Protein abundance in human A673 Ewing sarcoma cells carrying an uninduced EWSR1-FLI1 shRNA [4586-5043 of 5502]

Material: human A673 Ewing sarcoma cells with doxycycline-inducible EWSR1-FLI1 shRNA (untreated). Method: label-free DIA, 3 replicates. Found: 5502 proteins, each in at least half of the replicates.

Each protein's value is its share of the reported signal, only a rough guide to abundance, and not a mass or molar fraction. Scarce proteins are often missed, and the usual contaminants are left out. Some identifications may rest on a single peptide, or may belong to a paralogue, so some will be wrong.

TSSC4 – U5 small nuclear ribonucleoprotein TSSC4  4.8 ppm
MYO1D – Unconventional myosin-Id  4.8 ppm
PCDHA13 – Protocadherin alpha-13  4.8 ppm
TSEN34 – tRNA-splicing endonuclease subunit Sen34  4.8 ppm
HINT3 – Adenosine 5'-monophosphoramidase HINT3  4.7 ppm
MALT1 – Mucosa-associated lymphoid tissue lymphoma translocation protein 1  4.7 ppm
PPP4R3B – Serine/threonine-protein phosphatase 4 regulatory subunit 3B  4.7 ppm
PIP4K2A – Phosphatidylinositol 5-phosphate 4-kinase type-2 alpha  4.7 ppm
SETD7 – Histone-lysine N-methyltransferase SETD7  4.7 ppm
SDHC – Succinate dehydrogenase cytochrome b560 subunit, mitochondrial  4.7 ppm
MED15 – Mediator of RNA polymerase II transcription subunit 15  4.7 ppm
THOC7 – THO complex subunit 7  4.7 ppm
SUPT4H1 – Transcription elongation factor SPT4  4.7 ppm
RETREG2 – Reticulophagy regulator 2  4.7 ppm
SNX8 – Sorting nexin-8  4.7 ppm
SMG6 – Telomerase-binding protein EST1A  4.7 ppm
TMEM168 – Transmembrane protein 168  4.6 ppm
FOXP1 – Forkhead box protein P1  4.6 ppm
FAM8A1 – Protein FAM8A1  4.6 ppm
GGPS1 – Geranylgeranyl pyrophosphate synthase  4.6 ppm
METTL14 – N(6)-adenosine-methyltransferase non-catalytic subunit METTL14  4.6 ppm
TRAM2 – Translocating chain-associated membrane protein 2  4.6 ppm
SUDS3 – Sin3 histone deacetylase corepressor complex component SDS3  4.6 ppm
CCNDBP1 – Cyclin-D1-binding protein 1  4.6 ppm
TBCEL – Tubulin-specific chaperone cofactor E-like protein  4.6 ppm
SRFBP1 – Serum response factor-binding protein 1  4.6 ppm
SLC33A1 – Acetyl-coenzyme A transporter 1  4.6 ppm
MAF1 – Repressor of RNA polymerase III transcription MAF1 homolog  4.6 ppm
NME2P1 – Putative nucleoside diphosphate kinase  4.6 ppm
SLC4A2 – Anion exchange protein 2  4.6 ppm
SMAD2 – Mothers against decapentaplegic homolog 2  4.6 ppm
NFS1 – Cysteine desulfurase  4.5 ppm
SLC43A2 – Large neutral amino acids transporter small subunit 4  4.5 ppm
ROR2 – Tyrosine-protein kinase transmembrane receptor ROR2  4.5 ppm
ABCA1 – Phospholipid-transporting ATPase ABCA1  4.5 ppm
FOXK2 – Forkhead box protein K2  4.5 ppm
CLIC5 – Chloride intracellular channel protein 5  4.5 ppm
HMGXB3 – HMG domain-containing protein 3  4.5 ppm
ARAF – Serine/threonine-protein kinase A-Raf  4.5 ppm
RLF – Zinc finger protein Rlf  4.5 ppm
HKDC1 – Hexokinase HKDC1  4.5 ppm
TTC13 – Tetratricopeptide repeat protein 13  4.5 ppm
TMEM222 – Transmembrane protein 222  4.5 ppm
TOX4 – TOX high mobility group box family member 4  4.5 ppm
PTP4A2 – Protein tyrosine phosphatase type IVA 2  4.5 ppm
ZNF593 – Zinc finger protein 593  4.4 ppm
ZNF579 – Zinc finger protein 579  4.4 ppm
MYH6 – Myosin-6  4.4 ppm
AGPAT3 – 1-acyl-sn-glycerol-3-phosphate acyltransferase gamma  4.4 ppm
ATP8B1 – Phospholipid-transporting ATPase IC  4.4 ppm
LYST – Lysosomal-trafficking regulator  4.4 ppm
BRD7 – Bromodomain-containing protein 7  4.4 ppm
ATF7 – Cyclic AMP-dependent transcription factor ATF-7  4.4 ppm
XPO6 – Exportin-6  4.4 ppm
HTATIP2 – Protein HTATIP2  4.4 ppm
POLR2F – DNA-directed RNA polymerases I, II, and III subunit RPABC2  4.4 ppm
CDKN2AIPNL – CDKN2AIP N-terminal-like protein  4.4 ppm
GPC6 – Glypican-6  4.4 ppm
ECHDC3 – Enoyl-CoA hydratase domain-containing protein 3, mitochondrial  4.4 ppm
CLASRP – CLK4-associating serine/arginine rich protein  4.4 ppm
PPP3CB – Serine/threonine-protein phosphatase 2B catalytic subunit beta isoform  4.4 ppm
REEP4 – Receptor expression-enhancing protein 4  4.4 ppm
SLC35C1 – GDP-fucose transporter 1  4.4 ppm
TCEAL4 – Transcription elongation factor A protein-like 4  4.4 ppm
ARPIN – Arpin  4.4 ppm
ZNF268 – Zinc finger protein 268  4.3 ppm
CAMLG – Guided entry of tail-anchored proteins factor CAMLG  4.3 ppm
PLXDC1 – Plexin domain-containing protein 1  4.3 ppm
FBXW2 – F-box/WD repeat-containing protein 2  4.3 ppm
RAB33B – Ras-related protein Rab-33B  4.3 ppm
DNAJC21 – DnaJ homolog subfamily C member 21  4.3 ppm
MRPL32 – Large ribosomal subunit protein bL32m  4.3 ppm
PHRF1 – PHD and RING finger domain-containing protein 1  4.3 ppm
RRP7A – Ribosomal RNA-processing protein 7 homolog A  4.3 ppm
UNC119 – Protein unc-119 homolog A  4.3 ppm
FGD1 – FYVE, RhoGEF and PH domain-containing protein 1  4.3 ppm
C17orf75 – Protein Njmu-R1  4.3 ppm
MIOS – GATOR2 complex protein MIOS  4.3 ppm
MFSD10 – Major facilitator superfamily domain-containing protein 10  4.3 ppm
EDEM3 – ER degradation-enhancing alpha-mannosidase-like protein 3  4.3 ppm
WWC1 – Protein KIBRA  4.3 ppm
NUDCD2 – NudC domain-containing protein 2  4.3 ppm
FTL – Ferritin light chain  4.2 ppm
COMMD1 – COMM domain-containing protein 1  4.2 ppm
ECE1 – Endothelin-converting enzyme 1  4.2 ppm
EBF3 – Transcription factor COE3  4.2 ppm
SLX9 – Ribosome biogenesis protein SLX9 homolog  4.2 ppm
PTEN – Phosphatidylinositol 3,4,5-trisphosphate 3-phosphatase and dual-specificity protein phosphatase PTEN  4.2 ppm
TACC1 – Transforming acidic coiled-coil-containing protein 1  4.2 ppm
ANAPC5 – Anaphase-promoting complex subunit 5  4.2 ppm
MSMO1 – Methylsterol monooxygenase 1  4.2 ppm
COMMD8 – COMM domain-containing protein 8  4.2 ppm
NMRAL1 – NmrA-like family domain-containing protein 1  4.2 ppm
B3GALT6 – Beta-1,3-galactosyltransferase 6  4.2 ppm
LIN7A – Protein lin-7 homolog A  4.2 ppm
CDK13 – Cyclin-dependent kinase 13  4.2 ppm
KCT2 – Keratinocyte-associated transmembrane protein 2  4.2 ppm
LENG8 – Leukocyte receptor cluster member 8  4.2 ppm
ZDHHC18 – Palmitoyltransferase ZDHHC18  4.2 ppm
MYCBP – c-Myc-binding protein  4.2 ppm
HPF1 – Histone PARylation factor 1  4.2 ppm
DCDC2 – Doublecortin domain-containing protein 2  4.2 ppm
DHRS1 – Dehydrogenase/reductase SDR family member 1  4.2 ppm
PRKD2 – Serine/threonine-protein kinase D2  4.1 ppm
ACOT2 – Acyl-coenzyme A thioesterase 2, mitochondrial  4.1 ppm
LARP6 – La-related protein 6  4.1 ppm
CTNNAL1 – Alpha-catulin  4.1 ppm
OSBPL10 – Oxysterol-binding protein-related protein 10  4.1 ppm
LLPH – Protein LLP homolog  4.1 ppm
TBC1D17 – TBC1 domain family member 17  4.1 ppm
MKRN2 – E3 ubiquitin-protein ligase makorin-2  4.1 ppm
SLC7A6 – Y+L amino acid transporter 2  4.1 ppm
TTYH3 – Protein tweety homolog 3  4.1 ppm
SDF2L1 – Stromal cell-derived factor 2-like protein 1  4.1 ppm
SLC35E1 – Solute carrier family 35 member E1  4.1 ppm
APPL2 – DCC-interacting protein 13-beta  4.1 ppm
VPS37A – Vacuolar protein sorting-associated protein 37A  4.1 ppm
PIK3C2B – Phosphatidylinositol 4-phosphate 3-kinase C2 domain-containing subunit beta  4.1 ppm
ALOX5 – Polyunsaturated fatty acid 5-lipoxygenase  4.1 ppm
LTBR – Tumor necrosis factor receptor superfamily member 3  4.1 ppm
RBFOX2 – RNA binding protein fox-1 homolog 2  4.1 ppm
CCDC137 – Coiled-coil domain-containing protein 137  4.1 ppm
NFKB2 – Nuclear factor NF-kappa-B p100 subunit  4.1 ppm
MMTAG2 – Multiple myeloma tumor-associated protein 2  4.1 ppm
LRCH1 – Leucine-rich repeat and calponin homology domain-containing protein 1  4 ppm
PSME3IP1 – PSME3-interacting protein  4 ppm
CHMP2B – Charged multivesicular body protein 2b  4 ppm
RRP36 – Ribosomal RNA processing protein 36 homolog  4 ppm
HABP4 – Intracellular hyaluronan-binding protein 4  4 ppm
HEATR5A – HEAT repeat-containing protein 5A  4 ppm
CTSC – Dipeptidyl peptidase 1  4 ppm
RNASET2 – Ribonuclease T2  4 ppm
SPC24 – Kinetochore protein Spc24  4 ppm
GNG2 – Guanine nucleotide-binding protein G(I)/G(S)/G(O) subunit gamma-2  4 ppm
ZSCAN20 – Zinc finger and SCAN domain-containing protein 20  4 ppm
NDUFAF1 – Complex I intermediate-associated protein 30, mitochondrial  4 ppm
ACSF3 – Malonate--CoA ligase ACSF3, mitochondrial  4 ppm
L1CAM – Neural cell adhesion molecule L1  3.9 ppm
PRCC – Proline-rich protein PRCC  3.9 ppm
TGFB1I1 – Transforming growth factor beta-1-induced transcript 1 protein  3.9 ppm
KDM3A – Lysine-specific demethylase 3A  3.9 ppm
NSRP1 – Nuclear speckle splicing regulatory protein 1  3.9 ppm
MPHOSPH6 – M-phase phosphoprotein 6  3.9 ppm
WAC – WW domain-containing adapter protein with coiled-coil  3.9 ppm
TMEM223 – Transmembrane protein 223  3.9 ppm
GNAS – Guanine nucleotide-binding protein G(s) subunit alpha isoforms XLas  3.9 ppm
PJA2 – E3 ubiquitin-protein ligase Praja-2  3.9 ppm
PARD6B – Partitioning defective 6 homolog beta  3.9 ppm
SNX15 – Sorting nexin-15  3.9 ppm
PHACTR4 – Phosphatase and actin regulator 4  3.9 ppm
CNPY4 – Protein canopy homolog 4  3.9 ppm
NAT14 – Probable N-acetyltransferase 14  3.9 ppm
TFPI – Tissue factor pathway inhibitor  3.9 ppm
RNF138 – E3 ubiquitin-protein ligase RNF138  3.9 ppm
NLRP2 – NACHT, LRR and PYD domains-containing protein 2  3.8 ppm
TTI2 – TELO2-interacting protein 2  3.8 ppm
SLC29A1 – Equilibrative nucleoside transporter 1  3.8 ppm
NME4 – Nucleoside diphosphate kinase, mitochondrial  3.8 ppm
ATP5PF – ATP synthase peripheral stalk subunit F6, mitochondrial  3.8 ppm
SNX4 – Sorting nexin-4  3.8 ppm
MIB2 – E3 ubiquitin-protein ligase MIB2  3.8 ppm
GPALPP1 – GPALPP motifs-containing protein 1  3.8 ppm
ACOX3 – Peroxisomal acyl-coenzyme A oxidase 3  3.8 ppm
EIF4ENIF1 – Eukaryotic translation initiation factor 4E transporter  3.8 ppm
HAX1 – HCLS1-associated protein X-1  3.8 ppm
TIMMDC1 – Complex I assembly factor TIMMDC1, mitochondrial  3.8 ppm
TMEM184C – Transmembrane protein 184C  3.8 ppm
CMTM6 – CKLF-like MARVEL transmembrane domain-containing protein 6  3.8 ppm
PFDN6 – Prefoldin subunit 6  3.8 ppm
SIL1 – Nucleotide exchange factor SIL1  3.8 ppm
SARAF – Store-operated calcium entry-associated regulatory factor  3.8 ppm
TMEM201 – Transmembrane protein 201  3.8 ppm
STX10 – Syntaxin-10  3.7 ppm
RSRC1 – Serine/Arginine-related protein 53  3.7 ppm
PHPT1 – 14 kDa phosphohistidine phosphatase  3.7 ppm
DHODH – Dihydroorotate dehydrogenase (quinone), mitochondrial  3.7 ppm
STK25 – Serine/threonine-protein kinase 25  3.7 ppm
ADA – Adenosine deaminase  3.7 ppm
COQ5 – 2-methoxy-6-polyprenyl-1,4-benzoquinol methylase, mitochondrial  3.7 ppm
IL16 – Pro-interleukin-16  3.7 ppm
RRM2B – Ribonucleoside-diphosphate reductase subunit M2 B  3.7 ppm
PLXNA1 – Plexin-A1  3.7 ppm
GPAT4 – Glycerol-3-phosphate acyltransferase 4  3.7 ppm
LXN – Latexin  3.7 ppm
H1-2 – Histone H1.2  3.7 ppm
CARD11 – Caspase recruitment domain-containing protein 11  3.7 ppm
PMM1 – Phosphomannomutase 1  3.7 ppm
AGO1 – Protein argonaute-1  3.7 ppm
TIMM17B – Mitochondrial import inner membrane translocase subunit Tim17-B  3.7 ppm
CLTB – Clathrin light chain B  3.6 ppm
CREBBP – CREB-binding protein  3.6 ppm
CPA4 – Carboxypeptidase A4  3.6 ppm
STARD3NL – STARD3 N-terminal-like protein  3.6 ppm
ZGPAT – Zinc finger CCCH-type with G patch domain-containing protein  3.6 ppm
SCAMP1 – Secretory carrier-associated membrane protein 1  3.6 ppm
SNAPIN – SNARE-associated protein Snapin  3.6 ppm
PANK2 – Pantothenate kinase 2, mitochondrial  3.6 ppm
PNMA2 – Paraneoplastic antigen Ma2  3.6 ppm
IL1RL1 – Interleukin-1 receptor-like 1  3.6 ppm
UQCC2 – Ubiquinol-cytochrome c reductase complex assembly factor 2  3.6 ppm
GPATCH11 – G patch domain-containing protein 11  3.6 ppm
PEX16 – Peroxisomal membrane protein PEX16  3.6 ppm
ELP6 – Elongator complex protein 6  3.6 ppm
PHYKPL – 5-phosphohydroxy-L-lysine phospho-lyase  3.6 ppm
NFKBIA – NF-kappa-B inhibitor alpha  3.6 ppm
PRUNE1 – Exopolyphosphatase PRUNE1  3.6 ppm
ANKRD52 – Serine/threonine-protein phosphatase 6 regulatory ankyrin repeat subunit C  3.6 ppm
CAMK1 – Calcium/calmodulin-dependent protein kinase type 1  3.6 ppm
CTH – Cystathionine gamma-lyase  3.6 ppm
MRPS33 – Small ribosomal subunit protein mS33  3.5 ppm
SYF2 – Pre-mRNA-splicing factor SYF2  3.5 ppm
CCDC12 – Coiled-coil domain-containing protein 12  3.5 ppm
MEX3A – RNA-binding protein MEX3A  3.5 ppm
TMEM263 – Transmembrane protein 263  3.5 ppm
RPF1 – Ribosome production factor 1  3.5 ppm
LSM3 – U6 snRNA-associated Sm-like protein LSm3  3.5 ppm
BRCC3 – Lys-63-specific deubiquitinase BRCC36  3.5 ppm
ATXN3 – Ataxin-3  3.5 ppm
SLC39A10 – Zinc transporter ZIP10  3.5 ppm
POLR2L – DNA-directed RNA polymerases I, II, and III subunit RPABC5  3.5 ppm
LSM6 – U6 snRNA-associated Sm-like protein LSm6  3.5 ppm
CXADR – Coxsackievirus and adenovirus receptor  3.5 ppm
SYVN1 – E3 ubiquitin-protein ligase synoviolin  3.4 ppm
CCDC91 – Coiled-coil domain-containing protein 91  3.4 ppm
SLC31A1 – High affinity copper uptake protein 1  3.4 ppm
DCTD – Deoxycytidylate deaminase  3.4 ppm
RBP7 – Retinoid-binding protein 7  3.4 ppm
ALAD – Delta-aminolevulinic acid dehydratase  3.4 ppm
COG3 – Conserved oligomeric Golgi complex subunit 3  3.4 ppm
EPHB2 – Ephrin type-B receptor 2  3.4 ppm
C18orf32 – UPF0729 protein C18orf32  3.4 ppm
DKK1 – Dickkopf-related protein 1  3.4 ppm
PARVB – Beta-parvin  3.4 ppm
FCF1 – rRNA-processing protein FCF1 homolog  3.4 ppm
ZNF292 – Zinc finger protein 292  3.4 ppm
FAM111B – Serine protease FAM111B  3.4 ppm
TAOK2 – Serine/threonine-protein kinase TAO2  3.4 ppm
ATP5F1D – ATP synthase F(1) complex subunit delta, mitochondrial  3.4 ppm
CD101 – Immunoglobulin superfamily member 2  3.4 ppm
WDR37 – WD repeat-containing protein 37  3.4 ppm
CHCHD2 – Coiled-coil-helix-coiled-coil-helix domain-containing protein 2  3.4 ppm
DPY30 – Protein dpy-30 homolog  3.4 ppm
INTS10 – Integrator complex subunit 10  3.4 ppm
TAX1BP3 – Tax1-binding protein 3  3.4 ppm
LAMTOR2 – Ragulator complex protein LAMTOR2  3.4 ppm
MOCS3 – Adenylyltransferase and sulfurtransferase MOCS3  3.3 ppm
CPB2 – Carboxypeptidase B2  3.3 ppm
THSD4 – Thrombospondin type-1 domain-containing protein 4  3.3 ppm
CSNK1E – Casein kinase I isoform epsilon  3.3 ppm
CMTM3 – CKLF-like MARVEL transmembrane domain-containing protein 3  3.3 ppm
PSMG3 – Proteasome assembly chaperone 3  3.3 ppm
GON4L – GON-4-like protein  3.3 ppm
SEZ6L2 – Seizure 6-like protein 2  3.3 ppm
PI4KB – Phosphatidylinositol 4-kinase beta  3.3 ppm
CLMN – Calmin  3.3 ppm
PLSCR1 – Phospholipid scramblase 1  3.3 ppm
INTS12 – Integrator complex subunit 12  3.3 ppm
MTMR14 – Phosphatidylinositol-3,5-bisphosphate 3-phosphatase MTMR14  3.3 ppm
TAF7 – Transcription initiation factor TFIID subunit 7  3.3 ppm
SRL – Sarcalumenin  3.3 ppm
NKAP – NF-kappa-B-activating protein  3.3 ppm
MYL12A – Myosin regulatory light chain 12A  3.2 ppm
RGS10 – Regulator of G-protein signaling 10  3.2 ppm
ARF3 – ADP-ribosylation factor 3  3.2 ppm
B3GLCT – Beta-1,3-glucosyltransferase  3.2 ppm
MRPL51 – Large ribosomal subunit protein mL51  3.2 ppm
ABRACL – Costars family protein ABRACL  3.2 ppm
BCAR1 – Breast cancer anti-estrogen resistance protein 1  3.2 ppm
CHD1 – Chromodomain-helicase-DNA-binding protein 1  3.2 ppm
MED4 – Mediator of RNA polymerase II transcription subunit 4  3.2 ppm
ABL1 – Tyrosine-protein kinase ABL1  3.2 ppm
AGA – N(4)-(beta-N-acetylglucosaminyl)-L-asparaginase  3.2 ppm
ADGRA3 – Adhesion G protein-coupled receptor A3  3.1 ppm
MLYCD – Malonyl-CoA decarboxylase, mitochondrial  3.1 ppm
CRIPT – Cysteine-rich PDZ-binding protein  3.1 ppm
USP28 – Ubiquitin carboxyl-terminal hydrolase 28  3.1 ppm
TTC38 – Tetratricopeptide repeat protein 38  3.1 ppm
REXO4 – RNA exonuclease 4  3.1 ppm
WASHC3 – WASH complex subunit 3  3.1 ppm
LOXL1 – Lysyl oxidase homolog 1  3.1 ppm
CLN6 – Ceroid-lipofuscinosis neuronal protein 6  3.1 ppm
SELENOH – Selenoprotein H  3.1 ppm
ZNF609 – Zinc finger protein 609  3.1 ppm
ERCC4 – DNA repair endonuclease XPF  3.1 ppm
SBNO1 – Protein strawberry notch homolog 1  3.1 ppm
SURF6 – Surfeit locus protein 6  3.1 ppm
ATG13 – Autophagy-related protein 13  3.1 ppm
WASHC2A – WASH complex subunit 2A  3 ppm
MPHOSPH8 – M-phase phosphoprotein 8  3 ppm
SV2A – Synaptic vesicle glycoprotein 2A  3 ppm
TMEM256 – Transmembrane protein 256  3 ppm
CBX6 – Chromobox protein homolog 6  3 ppm
CAAP1 – Caspase activity and apoptosis inhibitor 1  3 ppm
LPIN1 – Phosphatidate phosphatase LPIN1  3 ppm
PHOSPHO1 – Phosphoethanolamine/phosphocholine phosphatase  3 ppm
CPQ – Carboxypeptidase Q  3 ppm
TTC5 – Tetratricopeptide repeat protein 5  3 ppm
SPECC1 – Cytospin-B  3 ppm
LEPR – Leptin receptor  3 ppm
MCU – Calcium uniporter protein, mitochondrial  3 ppm
SCAF8 – SR-related and CTD-associated factor 8  3 ppm
RPS21 – Small ribosomal subunit protein eS21  3 ppm
LAMTOR3 – Ragulator complex protein LAMTOR3  3 ppm
THADA – tRNA (32-2'-O)-methyltransferase regulator THADA  3 ppm
MED12 – Mediator of RNA polymerase II transcription subunit 12  3 ppm
MAP4K2 – Mitogen-activated protein kinase kinase kinase kinase 2  3 ppm
MTSS2 – Protein MTSS 2  2.9 ppm
BSDC1 – BSD domain-containing protein 1  2.9 ppm
NCOA3 – Nuclear receptor coactivator 3  2.9 ppm
ZSWIM9 – Uncharacterized protein ZSWIM9  2.9 ppm
DPY19L1 – Protein C-mannosyl-transferase DPY19L1  2.9 ppm
TUBGCP6 – Gamma-tubulin complex component 6  2.9 ppm
MT-ND6 – NADH-ubiquinone oxidoreductase chain 6  2.9 ppm
C9orf78 – Splicing factor C9orf78  2.9 ppm
CREG1 – Protein CREG1  2.9 ppm
SEPTIN4 – Septin-4  2.9 ppm
BTNL9 – Butyrophilin-like protein 9  2.9 ppm
NR2F2 – COUP transcription factor 2  2.9 ppm
CIZ1 – Cip1-interacting zinc finger protein  2.8 ppm
CCNL1 – Cyclin-L1  2.8 ppm
CD99L2 – CD99 antigen-like protein 2  2.8 ppm
AFAP1L2 – Actin filament-associated protein 1-like 2  2.8 ppm
GTPBP3 – 5-taurinomethyluridine-[tRNA] synthase subunit GTPB3, mitochondrial  2.8 ppm
ATP6V0C – V-type proton ATPase 16 kDa proteolipid subunit c  2.8 ppm
C1orf198 – Uncharacterized protein C1orf198  2.8 ppm
NMT2 – Glycylpeptide N-tetradecanoyltransferase 2  2.8 ppm
MTR – Methionine synthase  2.8 ppm
TMEM41A – Transmembrane protein 41A  2.8 ppm
INAFM2 – Putative transmembrane protein INAFM2  2.8 ppm
ATP11A – Phospholipid-transporting ATPase IH  2.8 ppm
HMOX1 – Heme oxygenase 1  2.8 ppm
STX18 – Syntaxin-18  2.8 ppm
AMFR – E3 ubiquitin-protein ligase AMFR  2.8 ppm
VPS41 – Vacuolar protein sorting-associated protein 41 homolog  2.8 ppm
CAMK4 – Calcium/calmodulin-dependent protein kinase type IV  2.8 ppm
SKP2 – S-phase kinase-associated protein 2  2.8 ppm
FHL5 – Four and a half LIM domains protein 5  2.8 ppm
RBM4B – RNA-binding protein 4B  2.7 ppm
FARP2 – FERM, ARHGEF and pleckstrin domain-containing protein 2  2.7 ppm
PTGS1 – Prostaglandin G/H synthase 1  2.7 ppm
ZNF197 – Zinc finger protein 197  2.7 ppm
RTKN – Rhotekin  2.7 ppm
ERC2 – ERC protein 2  2.7 ppm
PLEKHA2 – Pleckstrin homology domain-containing family A member 2  2.7 ppm
LEPROTL1 – Leptin receptor overlapping transcript-like 1  2.7 ppm
TBC1D10A – TBC1 domain family member 10A  2.7 ppm
PBLD – Phenazine biosynthesis-like domain-containing protein  2.7 ppm
FAM120C – Constitutive coactivator of PPAR-gamma-like protein 2  2.7 ppm
L3MBTL2 – Lethal(3)malignant brain tumor-like protein 2  2.7 ppm
BET1L – BET1-like protein  2.7 ppm
SYNGR1 – Synaptogyrin-1  2.7 ppm
ACADS – Short-chain specific acyl-CoA dehydrogenase, mitochondrial  2.7 ppm
PTCD1 – Pentatricopeptide repeat-containing protein 1, mitochondrial  2.7 ppm
C18orf21 – UPF0711 protein C18orf21  2.7 ppm
CIAO2A – Cytosolic iron-sulfur assembly component 2A  2.7 ppm
MTCL2 – Microtubule cross-linking factor 2  2.7 ppm
RAD51 – DNA repair protein RAD51 homolog 1  2.7 ppm
SLC1A1 – Excitatory amino acid transporter 3  2.7 ppm
OARD1 – ADP-ribose glycohydrolase OARD1  2.7 ppm
DSCC1 – Sister chromatid cohesion protein DCC1  2.6 ppm
NDUFB1 – NADH dehydrogenase [ubiquinone] 1 beta subcomplex subunit 1  2.6 ppm
TIMM23B – Mitochondrial import inner membrane translocase subunit Tim23B  2.6 ppm
USP40 – Ubiquitin carboxyl-terminal hydrolase 40  2.6 ppm
MED27 – Mediator of RNA polymerase II transcription subunit 27  2.6 ppm
STON1 – Stonin-1  2.6 ppm
ORMDL1 – ORM1-like protein 1  2.6 ppm
VWA5A – von Willebrand factor A domain-containing protein 5A  2.6 ppm
CGNL1 – Cingulin-like protein 1  2.6 ppm
VTI1A – Vesicle transport through interaction with t-SNAREs homolog 1A  2.6 ppm
EMC9 – ER membrane protein complex subunit 9  2.6 ppm
MIEN1 – Migration and invasion enhancer 1  2.6 ppm
SPACA9 – Sperm acrosome-associated protein 9  2.6 ppm
PAM16 – Mitochondrial import inner membrane translocase subunit TIM16  2.5 ppm
AKT2 – RAC-beta serine/threonine-protein kinase  2.5 ppm
CRAT – Carnitine O-acetyltransferase  2.5 ppm
UTP25 – U3 small nucleolar RNA-associated protein 25 homolog  2.5 ppm
GSTA2 – Glutathione S-transferase A2  2.5 ppm
CFAP36 – Cilia- and flagella-associated protein 36  2.5 ppm
RAVER2 – Ribonucleoprotein PTB-binding 2  2.5 ppm
WASHC2C – WASH complex subunit 2C  2.5 ppm
PTPRG – Receptor-type tyrosine-protein phosphatase gamma  2.5 ppm
WDR89 – WD repeat-containing protein 89  2.5 ppm
CORO2A – Coronin-2A  2.5 ppm
PTPN7 – Tyrosine-protein phosphatase non-receptor type 7  2.5 ppm
SLC39A11 – Zinc transporter ZIP11  2.5 ppm
FAHD2A – Oxaloacetate tautomerase FAHD2A, mitochondrial  2.5 ppm
THG1L – Probable tRNA(His) guanylyltransferase  2.5 ppm
RGP1 – RAB6A-GEF complex partner protein 2  2.5 ppm
MPC2 – Mitochondrial pyruvate carrier 2  2.5 ppm
SLC35B1 – Solute carrier family 35 member B1  2.4 ppm
PXMP2 – Peroxisomal membrane protein 2  2.4 ppm
SUMO2 – Small ubiquitin-related modifier 2  2.4 ppm
PPP2R2D – Serine/threonine-protein phosphatase 2A 55 kDa regulatory subunit B delta isoform  2.4 ppm
CDYL – Chromodomain Y-like protein  2.4 ppm
LYRM2 – LYR motif-containing protein 2  2.4 ppm
COL4A2 – Collagen alpha-2(IV) chain  2.4 ppm
USP32 – Ubiquitin carboxyl-terminal hydrolase 32  2.4 ppm
RIN1 – Ras and Rab interactor 1  2.4 ppm
KMO – Kynurenine 3-monooxygenase  2.4 ppm
COMMD10 – COMM domain-containing protein 10  2.4 ppm
GTPBP2 – GTP-binding protein 2  2.3 ppm
SYT6 – Synaptotagmin-6  2.3 ppm
RFT1 – Man(5)GlcNAc(2)-PP-dolichol translocation protein RFT1  2.3 ppm
TRIM24 – Transcription intermediary factor 1-alpha  2.3 ppm
LYRM4 – LYR motif-containing protein 4  2.3 ppm
FBXO21 – F-box only protein 21  2.3 ppm
SLC49A4 – Solute carrier family 49 member 4  2.3 ppm
TMEM123 – Porimin  2.3 ppm
SURF1 – Surfeit locus protein 1  2.3 ppm
ABHD11 – sn-1-specific diacylglycerol lipase ABHD11  2.3 ppm
SMARCD3 – SWI/SNF-related matrix-associated actin-dependent regulator of chromatin subfamily D member 3  2.3 ppm
CSRP2 – Cysteine and glycine-rich protein 2  2.3 ppm
ATG2B – Autophagy-related protein 2 homolog B  2.3 ppm
UQCRH – Cytochrome b-c1 complex subunit 6, mitochondrial  2.3 ppm
SFXN4 – Sideroflexin-4  2.3 ppm
FAM114A2 – Protein FAM114A2  2.3 ppm
NPAS2 – Neuronal PAS domain-containing protein 2  2.3 ppm
GARIN4 – Golgi-associated RAB2 interactor protein 4  2.3 ppm
TUT1 – Speckle targeted PIP5K1A-regulated poly(A) polymerase  2.3 ppm
STX6 – Syntaxin-6  2.3 ppm
KHDC4 – KH homology domain-containing protein 4  2.3 ppm
VPS50 – Syndetin  2.3 ppm
UBR3 – E3 ubiquitin-protein ligase UBR3  2.2 ppm
GPAT3 – Glycerol-3-phosphate acyltransferase 3  2.2 ppm
RRAGA – Ras-related GTP-binding protein A  2.2 ppm
SRC – Proto-oncogene tyrosine-protein kinase Src  2.2 ppm
PIP5K1A – Phosphatidylinositol 4-phosphate 5-kinase type-1 alpha  2.2 ppm
CHCHD6 – MICOS complex subunit MIC25  2.2 ppm
ARHGEF15 – Rho guanine nucleotide exchange factor 15  2.2 ppm
CORO1A – Coronin-1A  2.2 ppm
MLST8 – Target of rapamycin complex subunit LST8  2.2 ppm
PSTPIP1 – Proline-serine-threonine phosphatase-interacting protein 1  2.2 ppm
INPP5K – Inositol polyphosphate 5-phosphatase K  2.2 ppm
MYL6B – Myosin light chain 6B  2.2 ppm
UQCR11 – Cytochrome b-c1 complex subunit 10  2.2 ppm
DEF6 – Differentially expressed in FDCP 6 homolog  2.2 ppm
TXNDC15 – Thioredoxin domain-containing protein 15  2.2 ppm
RRP15 – RRP15-like protein  2.2 ppm
TERF2 – Telomeric repeat-binding factor 2  2.2 ppm
ATG4C – Cysteine protease ATG4C  2.2 ppm
RPAP1 – RNA polymerase II-associated protein 1  2.2 ppm
MASTL – Serine/threonine-protein kinase greatwall  2.2 ppm
SH3BGRL2 – SH3 domain-binding glutamic acid-rich-like protein 2  2.2 ppm
SH3BGRL – Adapter SH3BGRL  2.2 ppm
SLC18B1 – MFS-type transporter SLC18B1  2.2 ppm
C19orf53 – Leydig cell tumor 10 kDa protein homolog  2.2 ppm
PPFIA3 – Liprin-alpha-3  2.2 ppm
FAM234A – Protein FAM234A  2.2 ppm
LSM8 – U6 snRNA-associated Sm-like protein LSm8  2.2 ppm
MBD2 – Methyl-CpG-binding domain protein 2  2.2 ppm
RRAGB – Ras-related GTP-binding protein B  2.2 ppm
TMEM131 – Transmembrane protein 131  2.1 ppm
MYCBP2 – E3 ubiquitin-protein ligase MYCBP2  2.1 ppm
KIN – DNA/RNA-binding protein KIN17  2.1 ppm
FAT1 – Protocadherin Fat 1  2.1 ppm
PPP2R5A – Serine/threonine-protein phosphatase 2A 56 kDa regulatory subunit alpha isoform  2.1 ppm
TTC9C – Tetratricopeptide repeat protein 9C  2.1 ppm
RAB3IL1 – Guanine nucleotide exchange factor for Rab-3A  2.1 ppm